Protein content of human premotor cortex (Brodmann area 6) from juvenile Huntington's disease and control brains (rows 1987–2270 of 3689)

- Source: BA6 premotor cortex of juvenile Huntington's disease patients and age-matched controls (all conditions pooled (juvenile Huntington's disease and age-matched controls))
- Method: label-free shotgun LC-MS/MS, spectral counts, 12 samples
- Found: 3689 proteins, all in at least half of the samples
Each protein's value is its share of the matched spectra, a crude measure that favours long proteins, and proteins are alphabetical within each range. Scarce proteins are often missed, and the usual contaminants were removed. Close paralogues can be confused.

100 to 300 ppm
Voltage-dependent calcium channel gamma-3 subunit (CACNG3); CDGSH iron-sulfur domain-containing protein 2 (CISD2); Dehydrogenase/reductase SDR family member 7 (DHRS7); Haloacid dehalogenase-like hydrolase domain-containing protein 3 (HDHD3); Homeodomain-only protein (HOPX); Neudesin (NENF); Mitochondrial adenyl nucleotide antiporter SLC25A25 (SLC25A25); Syntaxin-16 (STX16); Trafficking protein particle complex subunit 3 (TRAPPC3).

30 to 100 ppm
ATP-binding cassette sub-family D member 3 (ABCD3); sn-1-specific diacylglycerol lipase ABHD11 (ABHD11); Costars family protein ABRACL (ABRACL); Isobutyryl-CoA dehydrogenase, mitochondrial (ACAD8); Aggrecan core protein (ACAN); Acyl-coenzyme A thioesterase 8 (ACOT8); Acylphosphatase-1 (ACYP1); Disintegrin and metalloproteinase domain-containing protein 10 (ADAM10); Adhesion G protein-coupled receptor L3 (ADGRL3); 2-aminoethanethiol dioxygenase (ADO); Apical junction component 1 homolog (AJM1); THO complex subunit 4 (ALYREF); Acidic leucine-rich nuclear phosphoprotein 32 family member B (ANP32B); Annexin A3 (ANXA3); Annexin A4 (ANXA4); Apolipoprotein B-100 (APOB).
ADP-ribosylation factor GTPase-activating protein 2 (ARFGAP2); Arfaptin-2 (ARFIP2); ADP-ribosylation factor-like protein 8A (ARL8A); Armadillo repeat-containing X-linked protein 3 (ARMCX3); Actin-related protein 2/3 complex subunit 5 (ARPC5); Alpha-tubulin N-acetyltransferase 1 (ATAT1); Autophagy protein 5 (ATG5); Renin receptor (ATP6AP2); ATP synthase mitochondrial F1 complex assembly factor 1 (ATPAF1); Beta-2-microglobulin (B2M); Bleomycin hydrolase (BLMH); Serine hydrolase BPHL (BPHL); BRI3-binding protein (BRI3BP); Ester hydrolase C11orf54 (C11orf54); UPF0696 protein C11orf68 (C11orf68); Uncharacterized protein C1orf198 (C1orf198).
C2 domain-containing protein 5 (C2CD5); Voltage-dependent calcium channel subunit alpha-2/delta-3 (CACNA2D3); Voltage-dependent L-type calcium channel subunit beta-4 (CACNB4); Calcium-binding and coiled-coil domain-containing protein 1 (CALCOCO1); Calmodulin-regulated spectrin-associated protein 1 (CAMSAP1); Histone-arginine methyltransferase CARM1 (CARM1); Chromobox protein homolog 1 (CBX1); Coiled-coil domain-containing protein 136 (CCDC136); CDC42 small effector protein 2 (CDC42SE2); Cadherin-10 (CDH10); Cofilin-1 (CFL1); Charged multivesicular body protein 5 (CHMP5); Charged multivesicular body protein 6 (CHMP6); Creatine kinase M-type (CKM); Chloride intracellular channel protein 1 (CLIC1); Clathrin interactor 1 (CLINT1).
CKLF-like MARVEL transmembrane domain-containing protein 5 (CMTM5); Bifunctional coenzyme A synthase (COASY); COP9 signalosome complex subunit 7a (COPS7A); Coronin (CORO7-PAM16); Copine-1 (CPNE1); Carnitine O-palmitoyltransferase 1, liver isoform (CPT1A); Protein cereblon (CRBN); Casein kinase I isoform gamma-3 (CSNK1G3); Cytoplasmic FMR1-interacting protein 1 (CYFIP1); Ubiquitin carboxyl-terminal hydrolase CYLD (CYLD); Disheveled-associated activator of morphogenesis 1 (DAAM1); Triacylglycerol hydrolase DDHD2 (DDHD2); DDRGK domain-containing protein 1 (DDRGK1); ATP-dependent RNA helicase DHX15 (DHX15); Disco-interacting protein 2 homolog C (DIP2C); Dystrophia myotonica WD repeat-containing protein (DMWD).
Enoyl-CoA delta isomerase 2 (ECI2); Endothelial differentiation-related factor 1 (EDF1); Eukaryotic translation elongation factor 1 epsilon-1 (EEF1E1); Eukaryotic translation initiation factor 1 (EIF1); Interferon-induced, double-stranded RNA-activated protein kinase (EIF2AK2); Eukaryotic translation initiation factor 3 subunit G (EIF3G); Eukaryotic translation initiation factor 3 subunit H (EIF3H); ELAV-like protein 1 (ELAVL1); Mammalian ependymin-related protein 1 (EPDR1); Bifunctional epoxide hydrolase 2 (EPHX2); Erlin-2 (ERLIN2); Exocyst complex component 5 (EXOC5); Exocyst complex component 6B (EXOC6B); Exocyst complex component 8 (EXOC8); Nuclease EXOG, mitochondrial (EXOG); Tissue factor (F3).
Soluble lamin-associated protein of 75 kDa (FAM169A); Protein FAM171A1 (FAM171A1); Protein FAM171A2 (FAM171A2); Fibroblast growth factor 12 (FGF12); Protein farnesyltransferase/geranylgeranyltransferase type-1 subunit alpha (FNTA); DOMON domain-containing protein FRRS1L (FRRS1L); Lysosomal alpha-glucosidase (GAA); Cyclin-G-associated kinase (GAK); Galactokinase (GALK1); Neutral alpha-glucosidase AB (GANAB); 1,4-alpha-glucan-branching enzyme (GBE1); Glycine cleavage system H protein, mitochondrial (GCSH); Gamma-glutamyl hydrolase (GGH); Guanine nucleotide-binding protein G(I)/G(S)/G(O) subunit gamma-5 (GNG5); Golgi reassembly-stacking protein 2 (GORASP2); Glutamate receptor 3 (GRIA3).
Guanylate cyclase soluble subunit alpha-1 (GUCY1A1); Histone H3-7 (H3-7); Histone deacetylase 11 (HDAC11); 5'-deoxynucleotidase HDDC2 (HDDC2); Heme-binding protein 2 (HEBP2); Beta-hexosaminidase subunit beta (HEXB); Heterogeneous nuclear ribonucleoprotein A0 (HNRNPA0); Isopentenyl-diphosphate Delta-isomerase 1 (IDI1); Immunoglobulin lambda constant 2 (IGLC2/IGLC3); Inosine-5'-monophosphate dehydrogenase 2 (IMPDH2); T-cell immunomodulatory protein (ITFG1); Junctional adhesion molecule B (JAM2); Kinesin heavy chain isoform 5A (KIF5A); Kinesin-associated protein 3 (KIFAP3); KIF-binding protein (KIFBP); GTPase KRas (KRAS).
Kynurenine--oxoglutarate transaminase 1 (KYAT1); L-2-hydroxyglutarate dehydrogenase, mitochondrial (L2HGDH); Lysosome-associated membrane glycoprotein 2 (LAMP2); Leucine--tRNA ligase, mitochondrial (LARS2); Leucine carboxyl methyltransferase 1 (LCMT1); Plastin-2 (LCP1); Protein lin-7 homolog C (LIN7C); G-protein coupled receptor-associated protein LMBRD2 (LMBRD2); Leucine-rich repeat-containing protein 4B (LRRC4B); Leucine-rich repeat-containing protein 7 (LRRC7); E3 ubiquitin-protein ligase LRSAM1 (LRSAM1); Luc7-like protein 3 (LUC7L3); Acyl-protein thioesterase 1 (LYPLA1); Alpha-mannosidase 2C1 (MAN2C1); Mesencephalic astrocyte-derived neurotrophic factor (MANF); Microtubule-associated protein 1 light chain 3 alpha (MAP1LC3A).
MAP7 domain-containing protein 2 (MAP7D2); MAP/microtubule affinity-regulating kinase 3 (MARK3); Microtubule-associated serine/threonine-protein kinase 3 (MAST3); Malignant T-cell-amplified sequence 1 (MCTS1); Calcium uniporter protein, mitochondrial (MCU); Enoyl-[acyl-carrier-protein] reductase, mitochondrial (MECR); Methionine aminopeptidase 2 (METAP2); Major facilitator superfamily domain-containing protein 4A (MFSD4A); MICOS complex subunit MIC13 (MICOS13); Migration and invasion enhancer 1 (MIEN1); Corrinoid adenosyltransferase MMAB (MMAB); MOB kinase activator 1B (MOB1B/MOB1A); Mannosyl-oligosaccharide glucosidase (MOGS); Protein MON2 homolog (MON2); Myosin phosphatase Rho-interacting protein (MPRIP); ATP synthase F(0) complex subunit a (MT-ATP6).
NADH-ubiquinone oxidoreductase chain 5 (MT-ND5); Mitochondrial fission regulator 1-like (MTFR1L); Protein MTSS 2 (MTSS2); Diphosphomevalonate decarboxylase (MVD); Myosin light chain 6B (MYL6B); Nucleosome assembly protein 1-like 5 (NAP1L5); NADH dehydrogenase [ubiquinone] 1 beta subcomplex subunit 1 (NDUFB1); NADH dehydrogenase [ubiquinone] flavoprotein 3, mitochondrial (NDUFV3); Neogenin (NEO1); Na(+)/H(+) exchange regulatory cofactor NHE-RF2 (NHERF2); Nidogen-2 (NID2); Neuroligin-3 (NLGN3); Iron-sulfur cluster transfer protein NUBPL (NUBPL); NudC domain-containing protein 2 (NUDCD2); Cleavage and polyadenylation specificity factor subunit 5 (NUDT21); Inositol polyphosphate 5-phosphatase OCRL (OCRL).
Serine/threonine-protein kinase PAK 1 (PAK1); Pterin-4-alpha-carbinolamine dehydratase (PCBD1); Neuroendocrine convertase 1 (PCSK1); Prenylcysteine oxidase 1-like (PCYOX1L); 2',5'-phosphodiesterase 12 (PDE12); Peroxisomal membrane protein PEX14 (PEX14); 6-phosphofructo-2-kinase/fructose-2,6-bisphosphatase 2 (PFKFB2); Phagosome assembly factor 1 (PHAF1); PRKCA-binding protein (PICK1); Phosphatidylinositol 3-kinase catalytic subunit type 3 (PIK3C3); Phosphoinositide 3-kinase regulatory subunit 4 (PIK3R4); Membrane-associated phosphatidylinositol transfer protein 2 (PITPNM2); Membrane-associated phosphatidylinositol transfer protein 3 (PITPNM3); Plexin-B1 (PLXNB1); Mitochondrial-processing peptidase subunit beta (PMPCB); Calcium-independent phospholipase A2-gamma (PNPLA8).
Polyribonucleotide nucleotidyltransferase 1, mitochondrial (PNPT1); Protein phosphatase 1E (PPM1E); Serine/threonine-protein phosphatase 2A catalytic subunit beta isoform (PPP2CB); Serine/threonine-protein phosphatase 2A 56 kDa regulatory subunit beta isoform (PPP2R5B); PRA1 family protein 2 (PRAF2); Phosphatidylinositol 3,4,5-trisphosphate-dependent Rac exchanger 1 protein (PREX1); Protein kinase C delta type (PRKCD); Proline-rich protein 36 (PRR36); Proline-rich transmembrane protein 1 (PRRT1); Exopolyphosphatase PRUNE1 (PRUNE1); Proteasome subunit beta type-7 (PSMB7); Proteasome activator complex subunit 2 (PSME2); Focal adhesion kinase 1 (PTK2); Receptor-type tyrosine-protein phosphatase N2 (PTPRN2); Ras-related protein Rab-12 (RAB12); Ras-related protein Ral-B (RALB).
Receptor expression-enhancing protein 2 (REEP2); Rho-associated protein kinase 2 (ROCK2); Replication protein A 70 kDa DNA-binding subunit (RPA1); Large ribosomal subunit protein eL21 (RPL21); Large ribosomal subunit protein eL31 (RPL31); Large ribosomal subunit protein eL32 (RPL32); Small ribosomal subunit protein eS17 (RPS17); Small ribosomal subunit protein eS25 (RPS25); Small ribosomal subunit protein eS28 (RPS28); Ras-related protein R-Ras2 (RRAS2); Ribosome-binding protein 1 (RRBP1); Ras suppressor protein 1 (RSU1); RNA 3'-terminal phosphate cyclase (RTCA); Reticulon-4 receptor-like 2 (RTN4RL2); Scaffold attachment factor B1 (SAFB); Small COPII coat GTPase SAR1B (SAR1B).
Secretory carrier-associated membrane protein 3 (SCAMP3); Neuroendocrine protein 7B2 (SCG5); Sodium channel regulatory subunit beta-2 (SCN2B); SCY1-like protein 2 (SCYL2); Epimerase family protein SDR39U1 (SDR39U1); Serpin B9 (SERPINB9); Splicing factor 3B subunit 1 (SF3B1); Splicing factor 3B subunit 2 (SF3B2); SHC-transforming protein 3 (SHC3); Protein shisa-7 (SHISA7); Superkiller complex protein 8 (SKIC8); Sodium/potassium/calcium exchanger 2 (SLC24A2); Electrogenic aspartate/glutamate antiporter SLC25A13, mitochondrial (SLC25A13); Mitochondrial adenyl nucleotide antiporter SLC25A24 (SLC25A24); Solute carrier family 2, facilitated glucose transporter member 1 (SLC2A1); Solute carrier family 7 member 14 (SLC7A14).
Large neutral amino acids transporter small subunit 1 (SLC7A5); SNARE-associated protein Snapin (SNAPIN); Beta-1-syntrophin (SNTB1); NHP2-like protein 1 (SNU13); Sorting nexin-30 (SNX30); Sorting nexin-6 (SNX6); Osteopontin (SPP1); Sepiapterin reductase (SPR); Proto-oncogene tyrosine-protein kinase Src (SRC); Signal transducer and activator of transcription 3 (STAT3); Protein stum homolog (STUM); Sulfite oxidase, mitochondrial (SUOX); Small VCP/p97-interacting protein (SVIP); Synapsin-2 (SYN2); Synaptojanin-2-binding protein (SYNJ2BP); Tubulin-specific chaperone E (TBCE).
Serine/threonine-protein kinase TBK1 (TBK1); Transcription elongation factor A protein-like 6 (TCEAL6); Thimet oligopeptidase (THOP1); Thyroid hormone receptor-associated protein 3 (THRAP3); Mitochondrial import inner membrane translocase subunit Tim10 (TIMM10); Mitochondrial import inner membrane translocase subunit Tim13 (TIMM13); Mitochondrial import inner membrane translocase subunit Tim8 A (TIMM8A); Transmembrane emp24 domain-containing protein 2 (TMED2); Transmembrane emp24 domain-containing protein 9 (TMED9); Transmembrane protein 33 (TMEM33); Novel acetylcholine receptor chaperone (TMEM35A); Trimethyllysine dioxygenase, mitochondrial (TMLHE); TRAF2 and NCK-interacting protein kinase (TNIK); Tropomyosin alpha-3 chain (TPM3); Transformer-2 protein homolog beta (TRA2B); Trafficking protein particle complex subunit 4 (TRAPPC4).
CCA tRNA nucleotidyltransferase 1, mitochondrial (TRNT1); Tumor susceptibility gene 101 protein (TSG101); Translin-associated protein X (TSNAX); Alpha-tocopherol transfer protein-like (TTPAL); Tubulin gamma-1 chain (TUBG1); Thioredoxin, mitochondrial (TXN2); Splicing factor U2AF 65 kDa subunit (U2AF2); Ubiquitin recognition factor in ER-associated degradation protein 1 (UFD1); Cytochrome b-c1 complex subunit 2, mitochondrial (UQCRC2); Vesicle-associated membrane protein 7 (VAMP7); Vacuolar protein sorting-associated protein 11 homolog (VPS11); Vacuolar protein sorting-associated protein 16 homolog (VPS16); WASH complex subunit 2A (WASHC2A); WD repeat and FYVE domain-containing protein 1 (WDFY1); WD repeat-containing protein 17 (WDR17); Wolframin (WFS1).
Serine/threonine-protein kinase WNK2 (WNK2); Exportin-T (XPOT); CAAX prenyl protease 1 homolog (ZMPSTE24).